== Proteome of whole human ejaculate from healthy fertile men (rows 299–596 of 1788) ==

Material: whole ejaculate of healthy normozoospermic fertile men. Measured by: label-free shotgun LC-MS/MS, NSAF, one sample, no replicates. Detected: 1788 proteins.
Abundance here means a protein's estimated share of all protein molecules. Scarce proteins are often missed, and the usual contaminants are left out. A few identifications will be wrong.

299. H2AB1 – Histone H2A-Bbd type 1 [P0C5Y9] — 0.076%
300. PRPS2 – Ribose-phosphate pyrophosphokinase 2 [P11908] — 0.075%
301. LAP3 – Cytosol aminopeptidase [P28838] — 0.075%
302. SDCBP – Syndecan binding protein (Syntenin), isoform CRA_a (G5EA09_HUMAN) [G5EA09] — 0.075%
303. GGH – Gamma-glutamyl hydrolase [Q92820] — 0.075%
304. BSPH1 – Binder of sperm protein homolog 1 [Q075Z2] — 0.075%
305. TSPAN1 – Tetraspanin-1 [O60635] — 0.075%
306. ACAT2 – Acetyl-CoA acetyltransferase, cytosolic [Q9BWD1] — 0.074%
307. A0A075B6Q0 – Ras-related protein Rap-1A (Fragment) (A0A075B6Q0_HUMAN) — 0.074%
308. RPS13 – 40S ribosomal protein S13 (J3KMX5_HUMAN) [J3KMX5] — 0.074%
309. EEF2 – Elongation factor 2 [P13639] — 0.074%
310. HGD – Homogentisate 1,2-dioxygenase [Q93099] — 0.074%
311. HPX – Hemopexin [P02790] — 0.073%
312. RALB – Small monomeric GTPase (Fragment) (C9J6B1_HUMAN) [C9J6B1] — 0.073%
313. PSME2 – Proteasome activator complex subunit 2 (A0A087X1Z3_HUMAN) [A0A087X1Z3] — 0.073%
314. PPIC – Peptidyl-prolyl cis-trans isomerase C [P45877] — 0.072%
315. CCT7 – T-complex protein 1 subunit eta [Q99832] — 0.072%
316. ACRV1 – Acrosomal protein SP-10 [P26436] — 0.072%
317. ALAD – Delta-aminolevulinic acid dehydratase [P13716] — 0.072%
318. CCT4 – T-complex protein 1 subunit delta [P50991] — 0.071%
319. CPVL – Probable serine carboxypeptidase CPVL [Q9H3G5] — 0.071%
320. RAC3 – Ras-related C3 botulinum toxin substrate 3 [P60763] — 0.071%
321. MMP7 – Matrilysin [P09237] — 0.071%
322. HBD – Hemoglobin subunit delta [P02042] — 0.071%
323. YWHAB – 14-3-3 protein beta/alpha [P31946] — 0.07%
324. P3R3URF – PIK3R3 upstream open reading frame protein [A0A087WWA1] — 0.07%
325. NAXE – NAD(P)H-hydrate epimerase [Q8NCW5] — 0.07%
326. RPS15A – Small ribosomal subunit protein uS8 [P62244] — 0.07%
327. HDDC2 – 5'-deoxynucleotidase HDDC2 [Q7Z4H3] — 0.07%
328. PPA1 – Inorganic pyrophosphatase [Q15181] — 0.07%
329. FABP5 – Fatty acid-binding protein 5 [Q01469] — 0.07%
330. CRISPLD1 – Cysteine-rich secretory protein LCCL domain-containing 1 [Q9H336] — 0.07%
331. PRKACA – cAMP-dependent protein kinase catalytic subunit alpha [P17612] — 0.07%
332. UCHL3 – Ubiquitin carboxyl-terminal hydrolase isozyme L3 [P15374] — 0.07%
333. PRKAR1A – cAMP-dependent protein kinase type I-alpha regulatory subunit [P10644] — 0.069%
334. CRTAC1 – Cartilage acidic protein 1 (Fragment) (Q5T4F6_HUMAN) [Q5T4F6] — 0.068%
335. AGA – N(4)-(beta-N-acetylglucosaminyl)-L-asparaginase [P20933] — 0.068%
336. ALDH9A1 – 4-trimethylaminobutyraldehyde dehydrogenase [P49189] — 0.068%
337. GNB1 – Guanine nucleotide-binding protein G(I)/G(S)/G(T) subunit beta-1 (B3KVK2_HUMAN) [B3KVK2] — 0.068%
338. CS – Citrate synthase (A0A0C4DGI3_HUMAN) [A0A0C4DGI3] — 0.067%
339. IZUMO4 – Izumo sperm-egg fusion protein 4 (A0A0A0MS61_HUMAN) [A0A0A0MS61] — 0.067%
340. ATP6AP2 – ATPase H(+)-transporting lysosomal accessory protein 2 (A0A1B0GVW0_HUMAN) [A0A1B0GVW0] — 0.067%
341. RPS8 – Small ribosomal subunit protein eS8 [P62241] — 0.067%
342. GDI1 – Rab GDP dissociation inhibitor alpha [P31150] — 0.066%
343. WARS1 – Tryptophan--tRNA ligase, cytoplasmic [P23381] — 0.066%
344. DEFA1 – Neutrophil defensin 1 [P59665] — 0.065%
345. GDF15 – Growth/differentiation factor 15 [Q99988] — 0.065%
346. DNAJB9 – DnaJ homolog subfamily B member 9 [Q9UBS3] — 0.065%
347. GSTO1 – Glutathione S-transferase omega-1 [P78417] — 0.065%
348. ODF2 – Outer dense fiber protein 2 [Q5BJF6] — 0.065%
349. RAB1C – Putative Ras-related protein Rab-1C [Q92928] — 0.065%
350. ARSA – Arylsulfatase A (A0A0C4DFZ2_HUMAN) [A0A0C4DFZ2] — 0.064%
351. RAB5C – Ras-related protein Rab-5C [P51148] — 0.064%
352. ARL1 – ADP-ribosylation factor-like protein 1 (F8VYN9_HUMAN) [F8VYN9] — 0.064%
353. PSMA8 – Proteasome (Prosome, macropain) subunit, alpha type, 8, isoform CRA_b (A0A087WYS6_HUMAN) [A0A087WYS6] — 0.064%
354. HSPA5 – 78 kDa glucose-regulated protein (A0A7P0TB36_HUMAN) [A0A7P0TB36] — 0.064%
355. PITHD1 – PITH domain-containing protein 1 [Q9GZP4] — 0.064%
356. STARD10 – START domain-containing protein 10 (F5GY11_HUMAN) [F5GY11] — 0.064%
357. COX5B – Cytochrome c oxidase subunit 5B, mitochondrial [P10606] — 0.064%
358. FASN – Fatty acid synthase [P49327] — 0.063%
359. CIB1 – Calcium and integrin-binding protein 1 [Q99828] — 0.063%
360. CHID1 – Chitinase domain-containing protein 1 [Q9BWS9] — 0.063%
361. ADAMTS1 – A disintegrin and metalloproteinase with thrombospondin motifs 1 (A0A7I2V5J1_HUMAN) [A0A7I2V5J1] — 0.063%
362. SIAE – Sialate O-acetylesterase [Q9HAT2] — 0.063%
363. ACLY – ATP-citrate synthase [P53396] — 0.063%
364. K7ERI8 – Ras-related protein Rab-5C — 0.063%
365. PTTG1IP – Pituitary tumor-transforming gene 1 protein-interacting protein (A8MXQ1_HUMAN) [A8MXQ1] — 0.063%
366. APOA1 – Apolipoprotein A-I [P02647] — 0.063%
367. SEMA3C – Semaphorin-3C [Q99985] — 0.063%
368. RPL12 – Large ribosomal subunit protein uL11 [P30050] — 0.062%
369. ARMC12 – Armadillo repeat-containing protein 12 [Q5T9G4] — 0.062%
370. GNAI2 – Guanine nucleotide-binding protein G(i) subunit alpha-2 [P04899] — 0.062%
371. PPP2CA – Serine/threonine-protein phosphatase (Fragment) (E7ESG8_HUMAN) [E7ESG8] — 0.062%
372. MTPN – Myotrophin [P58546] — 0.062%
373. GAA – Lysosomal alpha-glucosidase [P10253] — 0.062%
374. MPC2 – Mitochondrial pyruvate carrier 2 [O95563] — 0.062%
375. RAB8A – Ras-related protein Rab-8A [P61006] — 0.062%
376. PLPP1 – Phospholipid phosphatase 1 [O14494] — 0.061%
377. NUCB1 – Nucleobindin-1 [Q02818] — 0.061%
378. GGT1 – Glutathione hydrolase 1 proenzyme (Fragment) (E7ET76_HUMAN) [E7ET76] — 0.061%
379. A0A087WTB8 – Ubiquitin carboxyl-terminal hydrolase (A0A087WTB8_HUMAN) — 0.061%
380. SERPINI1 – Neuroserpin [Q99574] — 0.061%
381. RAB5A – Ras-related protein Rab-5A [P20339] — 0.061%
382. MENT – Protein MENT [Q9BUN1] — 0.061%
383. RPLP0 – 60S acidic ribosomal protein P0 (Fragment) (F8VW21_HUMAN) [F8VW21] — 0.06%
384. IGHG3 – Immunoglobulin heavy constant gamma 3 [P01860] — 0.06%
385. RPL23 – 60S ribosomal protein L23 (B9ZVP7_HUMAN) [B9ZVP7] — 0.06%
386. A0A0D9SET8 – F-actin-capping protein subunit alpha (A0A0D9SET8_HUMAN) — 0.06%
387. ANXA7 – Annexin A7 [P20073] — 0.059%
388. SPACA5 – Sperm acrosome-associated protein 5 [Q96QH8] — 0.059%
389. TPT1 – Translationally-controlled tumor protein (A0A0B4J2C3_HUMAN) [A0A0B4J2C3] — 0.059%
390. ACP1 – Low molecular weight phosphotyrosine protein phosphatase [P24666] — 0.059%
391. SYPL1 – Synaptophysin-like protein 1 [Q16563] — 0.059%
392. RAB5B – Ras-related protein Rab-5B [P61020] — 0.058%
393. IDI1 – Isopentenyl-diphosphate Delta-isomerase 1 [Q13907] — 0.058%
394. IGKV3-20 – Immunoglobulin kappa variable 3-20 [P01619] — 0.058%
395. CANT1 – Soluble calcium-activated nucleotidase 1 [Q8WVQ1] — 0.058%
396. MANF – Mesencephalic astrocyte-derived neurotrophic factor [P55145] — 0.058%
397. NEU1 – Sialidase-1 [Q99519] — 0.058%
398. TPPP2 – Tubulin polymerization-promoting protein family member 2 (Fragment) (H0YEZ3_HUMAN) [H0YEZ3] — 0.058%
399. CMBL – Carboxymethylenebutenolidase homolog [Q96DG6] — 0.058%
400. K7EID3 – cAMP-dependent protein kinase type I-alpha regulatory subunit (Fragment) (K7EID3_HUMAN) — 0.058%
401. DPP4 – Dipeptidyl peptidase 4 (A0A7I2V2R5_HUMAN) [A0A7I2V2R5] — 0.058%
402. FKBP4 – Peptidyl-prolyl cis-trans isomerase FKBP4 [Q02790] — 0.057%
403. SPR – Sepiapterin reductase [P35270] — 0.057%
404. IGHG4 – Immunoglobulin heavy constant gamma 4 [P01861] — 0.057%
405. ESD – S-formylglutathione hydrolase [P10768] — 0.057%
406. COTL1 – Coactosin-like protein [Q14019] — 0.057%
407. PSMD11 – 26S proteasome non-ATPase regulatory subunit 11 [O00231] — 0.057%
408. RPS9 – Small ribosomal subunit protein uS4 [P46781] — 0.057%
409. CRYL1 – Crystallin, lambda 1, isoform CRA_c (A0A2R8Y4K2_HUMAN) [A0A2R8Y4K2] — 0.057%
410. DAZAP1 – DAZ-associated protein 1 (K7EK33_HUMAN) [K7EK33] — 0.057%
411. LYZL6 – Lysozyme-like protein 6 [O75951] — 0.057%
412. PHPT1 – 14 kDa phosphohistidine phosphatase [Q9NRX4] — 0.057%
413. ABHD14B – Protein ABHD14B (B4DQI4_HUMAN) [B4DQI4] — 0.057%
414. AOC1 – Diamine oxidase [copper-containing] [P19801] — 0.057%
415. PDIA6 – Protein disulfide-isomerase A6 [Q15084] — 0.056%
416. CAPZA2 – F-actin-capping protein subunit alpha-2 [P47755] — 0.056%
417. RPS24 – 40S ribosomal protein S24 (A0A2R8Y849_HUMAN) [A0A2R8Y849] — 0.056%
418. BANF1 – Barrier-to-autointegration factor [O75531] — 0.056%
419. MYDGF – Myeloid-derived growth factor (M0QYN0_HUMAN) [M0QYN0] — 0.056%
420. ATP6V1G1 – V-type proton ATPase subunit G 1 [O75348] — 0.056%
421. NUDT2 – Bis(5'-nucleosyl)-tetraphosphatase [asymmetrical] [P50583] — 0.056%
422. MPST – 3-mercaptopyruvate sulfurtransferase [P25325] — 0.056%
423. SPESP1 – Sperm equatorial segment protein 1 [Q6UW49] — 0.056%
424. MINPP1 – Multiple inositol polyphosphate phosphatase 1 [Q9UNW1] — 0.055%
425. FAM209B – Protein FAM209B [Q5JX69] — 0.055%
426. ATP5PD – ATP synthase peripheral stalk subunit d, mitochondrial [O75947] — 0.055%
427. WFDC9 – Protein WFDC9 [Q8NEX5] — 0.055%
428. GM2A – Ganglioside GM2 activator [P17900] — 0.055%
429. BTD – Biotinidase [P43251] — 0.054%
430. SYT7 – Synaptotagmin-7 [O43581] — 0.054%
431. PGAM4 – Probable phosphoglycerate mutase 4 [Q8N0Y7] — 0.054%
432. RALA – Small monomeric GTPase (Fragment) (H7C3P7_HUMAN) [H7C3P7] — 0.054%
433. DDAH2 – Putative hydrolase DDAH2 [O95865] — 0.054%
434. PSCA – Prostate stem cell antigen [O43653] — 0.054%
435. FAM3D – Protein FAM3D [Q96BQ1] — 0.054%
436. SLC25A10 – Mitochondrial dicarboxylate carrier [Q9UBX3] — 0.054%
437. QPCT – Glutaminyl-peptide cyclotransferase [Q16769] — 0.053%
438. LYZL2 – Lysozyme-like protein 2 [Q7Z4W2] — 0.053%
439. LZTFL1 – Leucine zipper transcription factor-like protein 1 [Q9NQ48] — 0.053%
440. SPA17 – Sperm surface protein Sp17 [Q15506] — 0.053%
441. PDHB – Pyruvate dehydrogenase E1 component subunit beta, mitochondrial [P11177] — 0.053%
442. PLOD1 – Procollagen-lysine,2-oxoglutarate 5-dioxygenase 1 [Q02809] — 0.053%
443. CCT3 – T-complex protein 1 subunit gamma (B4DUR8_HUMAN) [B4DUR8] — 0.053%
444. ODF1 – Outer dense fiber protein 1 [Q14990] — 0.053%
445. PSMB7 – Proteasome subunit beta type-7 [Q99436] — 0.053%
446. CAPN1 – Calpain-1 catalytic subunit [P07384] — 0.052%
447. PEF1 – Peflin [Q9UBV8] — 0.052%
448. FTL – Ferritin light chain [P02792] — 0.052%
449. SLC25A31 – ADP/ATP translocase 4 [Q9H0C2] — 0.052%
450. RNPEP – Aminopeptidase B (A6NKB8_HUMAN) [A6NKB8] — 0.052%
451. ATP5MG – ATP synthase subunit g, mitochondrial (E9PN17_HUMAN) [E9PN17] — 0.052%
452. SDHB – Succinate dehydrogenase [ubiquinone] iron-sulfur subunit, mitochondrial [P21912] — 0.052%
453. GK2 – Glycerol kinase 2 [Q14410] — 0.052%
454. PAICS – Multifunctional protein ADE2 (Fragment) (E9PBS1_HUMAN) [E9PBS1] — 0.052%
455. GNG12 – Guanine nucleotide-binding protein G(I)/G(S)/G(O) subunit gamma-12 [Q9UBI6] — 0.051%
456. H2AZ1 – Histone H2A.Z [P0C0S5] — 0.051%
457. ABRACL – Costars family protein ABRACL [Q9P1F3] — 0.051%
458. CAPZA1 – F-actin-capping protein subunit alpha-1 [P52907] — 0.051%
459. GSR – Glutathione reductase, mitochondrial [P00390] — 0.051%
460. PSMC4 – 26S proteasome regulatory subunit 6B [P43686] — 0.051%
461. CLIC4 – Chloride intracellular channel protein 4 [Q9Y696] — 0.051%
462. PDCD6IP – Programmed cell death 6-interacting protein [Q8WUM4] — 0.051%
463. HSP90AB2P – Putative heat shock protein HSP 90-beta 2 [Q58FF8] — 0.051%
464. RNASE1 – Ribonuclease pancreatic [P07998] — 0.051%
465. RAB13 – Ras-related protein Rab-13 [P51153] — 0.051%
466. CNP – 2',3'-cyclic-nucleotide 3'-phosphodiesterase [P09543] — 0.051%
467. VCP – 15S Mg(2+)-ATPase p97 subunit (A0A7P0T8A3_HUMAN) [A0A7P0T8A3] — 0.051%
468. FTMT – Ferritin, mitochondrial [Q8N4E7] — 0.051%
469. CD14 – Monocyte differentiation antigen CD14 [P08571] — 0.051%
470. EPHX2 – Bifunctional epoxide hydrolase 2 (E5RFU2_HUMAN) [E5RFU2] — 0.05%
471. PEA15 – Astrocytic phosphoprotein PEA-15 [Q15121] — 0.05%
472. GNAI3 – Guanine nucleotide-binding protein G(i) subunit alpha-3 [P08754] — 0.05%
473. CTBS – Di-N-acetylchitobiase [Q01459] — 0.05%
474. MFAP4 – Microfibril-associated glycoprotein 4 (K7ES70_HUMAN) [K7ES70] — 0.05%
475. STEAP4 – Metalloreductase STEAP4 [Q687X5] — 0.05%
476. IGKV3-11 – Immunoglobulin kappa variable 3-11 [P04433] — 0.05%
477. GANAB – Neutral alpha-glucosidase AB [Q14697] — 0.05%
478. VPS28 – Vacuolar protein sorting-associated protein 28 homolog [Q9UK41] — 0.05%
479. TSG101 – Tumor susceptibility gene 101 protein (F5H442_HUMAN) [F5H442] — 0.05%
480. CLTC – Clathrin heavy chain (A0A087WVQ6_HUMAN) [A0A087WVQ6] — 0.05%
481. C2orf88 – Small membrane A-kinase anchor protein [Q9BSF0] — 0.05%
482. AKAP19 – Small membrane A-kinase anchor protein (Fragment) (H7BZ15_HUMAN) [H7BZ15] — 0.049%
483. PSMD7 – 26S proteasome non-ATPase regulatory subunit 7 (H3BNT7_HUMAN) [H3BNT7] — 0.049%
484. CALR – Calreticulin (A0A7P0T861_HUMAN) [A0A7P0T861] — 0.049%
485. MAPK1 – Mitogen-activated protein kinase 1 [P28482] — 0.049%
486. HSPA13 – Heat shock 70 kDa protein 13 [P48723] — 0.049%
487. A0A087WTS8 – Heat shock 70 kDa protein 4 (A0A087WTS8_HUMAN) — 0.049%
488. RIDA – 2-iminobutanoate/2-iminopropanoate deaminase (Fragment) (H0YB34_HUMAN) [H0YB34] — 0.049%
489. OAF – Out at first protein homolog [Q86UD1] — 0.049%
490. RPS4X – Small ribosomal subunit protein eS4, X isoform [P62701] — 0.049%
491. DEFB132 – Beta-defensin 132 [Q7Z7B7] — 0.049%
492. EIF6 – Eukaryotic translation initiation factor 6 [P56537] — 0.049%
493. RRAS – Ras-related protein R-Ras [P10301] — 0.049%
494. PTGES3 – Prostaglandin E synthase 3 (A0A087WYT3_HUMAN) [A0A087WYT3] — 0.049%
495. OS9 – Protein OS-9 [Q13438] — 0.048%
496. RAB6A – Ras-related protein Rab-6A [P20340] — 0.048%
497. RPS16 – 40S ribosomal protein S16 (M0R210_HUMAN) [M0R210] — 0.048%
498. ATP5PO – ATP synthase peripheral stalk subunit OSCP, mitochondrial [P48047] — 0.048%
499. QDPR – Dihydropteridine reductase [P09417] — 0.047%
500. CSNK2B – Casein kinase II subunit beta [P67870] — 0.047%
501. GNPDA1 – Glucosamine-6-phosphate isomerase (D6R9P4_HUMAN) [D6R9P4] — 0.047%
502. RPL10A – Large ribosomal subunit protein uL1 [P62906] — 0.047%
503. IGKV3D-11 – Immunoglobulin kappa variable 3D-11 [A0A0A0MRZ8] — 0.047%
504. ENOPH1 – Enolase-phosphatase E1 [Q9UHY7] — 0.047%
505. CPZ – Carboxypeptidase Z [Q66K79] — 0.047%
506. ANXA6 – Annexin A6 [P08133] — 0.047%
507. ANXA11 – Annexin A11 [P50995] — 0.047%
508. F8W8U9 – Protein dopey-2 (Fragment) (F8W8U9_HUMAN) — 0.046%
509. PSMC3 – 26S proteasome regulatory subunit 6A (E9PM69_HUMAN) [E9PM69] — 0.046%
510. NARS1 – Asparagine--tRNA ligase, cytoplasmic [O43776] — 0.046%
511. H7C1K3 – CRAL-TRIO domain-containing protein (Fragment) (H7C1K3_HUMAN) — 0.046%
512. TMED7 – Transmembrane emp24 domain-containing protein 7 [Q9Y3B3] — 0.046%
513. IGKV4-1 – Immunoglobulin kappa variable 4-1 [P06312] — 0.046%
514. COX4I1 – Cytochrome c oxidase subunit 4 isoform 1, mitochondrial [P13073] — 0.046%
515. HADHB – Trifunctional enzyme subunit beta, mitochondrial (F5GZQ3_HUMAN) [F5GZQ3] — 0.046%
516. ISOC2 – Isochorismatase domain-containing protein 2 [Q96AB3] — 0.046%
517. ALDOC – Fructose-bisphosphate aldolase (A8MVZ9_HUMAN) [A8MVZ9] — 0.046%
518. EPDR1 – Mammalian ependymin-related protein 1 [Q9UM22] — 0.046%
519. ABHD10 – Palmitoyl-protein thioesterase ABHD10, mitochondrial [Q9NUJ1] — 0.045%
520. TUBB3 – Tubulin beta-3 chain (G3V3W7_HUMAN) [G3V3W7] — 0.045%
521. UBE2L3 – Ubiquitin-conjugating enzyme E2 L3 [P68036] — 0.045%
522. ARPC4 – Actin-related protein 2/3 complex subunit 4 [P59998] — 0.045%
523. UBA1 – Ubiquitin-like modifier-activating enzyme 1 [P22314] — 0.045%
524. FH – Fumarate hydratase, mitochondrial [P07954] — 0.045%
525. SYTL1 – Synaptotagmin-like protein 1 [Q8IYJ3] — 0.045%
526. VAMP3 – Vesicle-associated membrane protein 3 [Q15836] — 0.045%
527. YWHAH – 14-3-3 protein eta [Q04917] — 0.045%
528. AIMP2 – Aminoacyl tRNA synthase complex-interacting multifunctional protein 2 [Q13155] — 0.045%
529. RPL13A – 60S ribosomal protein L13a (A0A7I2V5L3_HUMAN) [A0A7I2V5L3] — 0.045%
530. ARL3 – ADP-ribosylation factor-like protein 3 [P36405] — 0.045%
531. F6X3S4 – Angiotensin-converting enzyme (F6X3S4_HUMAN) — 0.044%
532. PPP2CB – Protein-serine/threonine phosphatase (Fragment) (H0YC23_HUMAN) [H0YC23] — 0.044%
533. SAR1B – GTP-binding protein SAR1b (Fragment) (D6R9R5_HUMAN) [D6R9R5] — 0.044%
534. CCT6A – T-complex protein 1 subunit zeta [P40227] — 0.044%
535. WFDC8 – WAP four-disulfide core domain protein 8 [Q8IUA0] — 0.044%
536. A0A0C4DGY8 – Enolase-phosphatase E1 (A0A0C4DGY8_HUMAN) — 0.044%
537. SH3BGRL3 – SH3 domain-binding glutamic acid-rich-like protein 3 (Q5T123_HUMAN) [Q5T123] — 0.044%
538. RPL24 – 60S ribosomal protein L24 (C9JNW5_HUMAN) [C9JNW5] — 0.044%
539. PFKL – ATP-dependent 6-phosphofructokinase, liver type [P17858] — 0.043%
540. PHB2 – Prohibitin (J3KPX7_HUMAN) [J3KPX7] — 0.043%
541. GRHPR – Glyoxylate reductase/hydroxypyruvate reductase [Q9UBQ7] — 0.043%
542. CIMIP2A – Ciliary microtubule inner protein 2A [Q6J272] — 0.043%
543. LRG1 – Leucine-rich alpha-2-glycoprotein [P02750] — 0.043%
544. DNAJB8 – DnaJ homolog subfamily B member 8 [Q8NHS0] — 0.043%
545. RPL36 – Large ribosomal subunit protein eL36 [Q9Y3U8] — 0.043%
546. AGR3 – Anterior gradient protein 3 (Fragment) (H7C040_HUMAN) [H7C040] — 0.043%
547. TSNAX – Translin-associated protein X [Q99598] — 0.043%
548. DNAJC3 – DnaJ homolog subfamily C member 3 [Q13217] — 0.043%
549. ACE – Angiotensin-converting enzyme [P12821] — 0.043%
550. UGDH – UDP-glucose 6-dehydrogenase [O60701] — 0.043%
551. FAM209A – Protein FAM209A [Q5JX71] — 0.043%
552. PSMD6 – 26S proteasome non-ATPase regulatory subunit 6 [Q15008] — 0.043%
553. TMEM190 – Transmembrane protein 190 [Q8WZ59] — 0.043%
554. H0Y983 – Cytosol aminopeptidase (Fragment) (H0Y983_HUMAN) — 0.043%
555. IGKV3D-20 – Immunoglobulin kappa variable 3D-20 [A0A0C4DH25] — 0.042%
556. TUBB1 – Tubulin beta-1 chain [Q9H4B7] — 0.042%
557. ALOX15B – Polyunsaturated fatty acid lipoxygenase ALOX15B [O15296] — 0.042%
558. CZIB – CXXC motif containing zinc binding protein [Q9NWV4] — 0.042%
559. ANG – Angiogenin [P03950] — 0.042%
560. LYZL4 – Lysozyme-like protein 4 [Q96KX0] — 0.042%
561. ATP6V1A – V-type proton ATPase catalytic subunit A [P38606] — 0.042%
562. PGP – Glycerol-3-phosphate phosphatase [A6NDG6] — 0.042%
563. FUT3 – 3-galactosyl-N-acetylglucosaminide 4-alpha-L-fucosyltransferase FUT3 [P21217] — 0.042%
564. ACTR2 – Actin-related protein 2 [P61160] — 0.042%
565. SYNGR4 – Synaptogyrin-4 [O95473] — 0.041%
566. IGKV2D-40 – Immunoglobulin kappa variable 2D-40 [P01614] — 0.041%
567. SPACA4 – Sperm acrosome membrane-associated protein 4 [Q8TDM5] — 0.041%
568. PSMC5 – 26S proteasome regulatory subunit 8 [P62195] — 0.041%
569. OTUB2 – Ubiquitin thioesterase OTUB2 [Q96DC9] — 0.041%
570. A0A087WT60 – Parkin coregulated gene protein (A0A087WT60_HUMAN) — 0.041%
571. ACTBL2 – Beta-actin-like protein 2 [Q562R1] — 0.041%
572. ARL2 – ADP-ribosylation factor-like protein 2 [P36404] — 0.041%
573. RPL17 – 60S ribosomal protein L17 (Fragment) (A0A087WXM6_HUMAN) [A0A087WXM6] — 0.041%
574. FOLH1 – Glutamate carboxypeptidase 2 [Q04609] — 0.041%
575. LIPG – Phospholipase A1 (B4DTR8_HUMAN) [B4DTR8] — 0.041%
576. BLVRA – Biliverdin reductase A [P53004] — 0.041%
577. PYGB – Glycogen phosphorylase, brain form [P11216] — 0.041%
578. F5H6T1 – ARP2 actin-related protein 2 homolog (Yeast), isoform CRA_d (F5H6T1_HUMAN) — 0.04%
579. TOMM34 – Mitochondrial import receptor subunit TOM34 [Q15785] — 0.04%
580. PSMC1 – 26S proteasome regulatory subunit 4 [P62191] — 0.04%
581. ALDH1A3 – Aldehyde dehydrogenase 1 family, member A3, isoform CRA_b (H0Y2X5_HUMAN) [H0Y2X5] — 0.04%
582. ARPC2 – Actin-related protein 2/3 complex subunit 2 [O15144] — 0.04%
583. RAB8B – Ras-related protein Rab-8B (Fragment) (H0YNE9_HUMAN) [H0YNE9] — 0.04%
584. PATE3 – Prostate and testis expressed protein 3 [B3GLJ2] — 0.04%
585. RPS28 – Small ribosomal subunit protein eS28 [P62857] — 0.04%
586. CLN5 – Ceroid-lipofuscinosis neuronal protein 5 (Fragment) (A0A1B0GWI2_HUMAN) [A0A1B0GWI2] — 0.04%
587. H2BK1 – Histone H2B type 2-K1 [A0A2R8Y619] — 0.04%
588. RPL27A – 60S ribosomal protein L27a (E9PJD9_HUMAN) [E9PJD9] — 0.04%
589. MATN2 – Matrilin-2 [O00339] — 0.04%
590. PDXK – Pyridoxal kinase (F2Z2Y4_HUMAN) [F2Z2Y4] — 0.04%
591. LEFTY1 – Left-right determination factor 1 [O75610] — 0.04%
592. CAND1 – Cullin-associated NEDD8-dissociated protein 1 [Q86VP6] — 0.04%
593. RPS12 – Small ribosomal subunit protein eS12 [P25398] — 0.04%
594. RPS14 – 40S ribosomal protein S14 (Fragment) (A0A2R8Y811_HUMAN) [A0A2R8Y811] — 0.04%
595. GMPPB – Mannose-1-phosphate guanylyltransferase (A0A7I2YQI5_HUMAN) [A0A7I2YQI5] — 0.039%
596. ACOT13 – Acyl-coenzyme A thioesterase 13 [Q9NPJ3] — 0.039%